Arginyl-glutamine

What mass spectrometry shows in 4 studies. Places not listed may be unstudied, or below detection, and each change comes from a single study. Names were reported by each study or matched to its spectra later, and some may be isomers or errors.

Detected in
liver (Homo sapiens) [1 study]
jejunum lumen (Homo sapiens) [1 study]
urine (Homo sapiens) [1 study]
small intestine lumen (microbial community with Homo sapiens) [1 study]
stool (microbial community with Homo sapiens) [1 study]